Title: Canis lupus Voltage dependent anion channel 3 (VDAC3) [J9PAN9]

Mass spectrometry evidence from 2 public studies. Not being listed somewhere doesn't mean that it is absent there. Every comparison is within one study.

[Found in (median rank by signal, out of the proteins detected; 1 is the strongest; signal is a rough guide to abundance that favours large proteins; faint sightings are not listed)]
endothelial colony-forming cells — rank 390 of 7200 (1 study)

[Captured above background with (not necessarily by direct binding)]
claudin 14 pull-down vs GFP alone [anti-GFP pull-downs from MDCK-C7 cells expressing tagged human claudins or GFP]: 2.4-fold (n=4)
claudin 15 pull-down vs GFP alone [anti-GFP pull-downs from MDCK-C7 cells expressing tagged human claudins or GFP]: 2.6-fold (n=4)